SPAC17A5.09c (Uncharacterized protein C17A5.09c) in Schizosaccharomyces pombe

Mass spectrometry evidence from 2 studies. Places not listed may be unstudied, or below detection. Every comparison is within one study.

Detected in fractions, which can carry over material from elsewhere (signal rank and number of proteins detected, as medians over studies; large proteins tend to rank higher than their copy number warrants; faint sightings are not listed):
- cultured cells, culture medium [no. 780 of 2800 (1 study)]

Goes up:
- Schizosaccharomyces pombe whole-cell lysates | phosphate-free medium for 4 h vs before starvation | 1.5x
- Schizosaccharomyces pombe whole-cell lysates | phosphate-free medium for 8 h vs before starvation | 2x
- Schizosaccharomyces pombe whole-cell lysates | phosphate-free medium for 12 h vs before starvation | 1.7x